Title: CHIA Acidic mammalian chitinase, Bos taurus [Q95M17]

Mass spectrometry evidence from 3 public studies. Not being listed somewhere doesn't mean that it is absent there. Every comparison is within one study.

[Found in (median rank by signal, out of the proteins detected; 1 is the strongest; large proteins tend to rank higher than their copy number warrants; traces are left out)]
  kidney | #2500 of 5200 (1 study)

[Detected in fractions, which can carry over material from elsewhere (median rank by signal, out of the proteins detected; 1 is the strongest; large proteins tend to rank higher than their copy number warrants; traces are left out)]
  blood serum, filter-retained particles | #120 of 1100 (1 study)
  fetal bovine serum, small extracellular vesicles | #180 of 800 (1 study)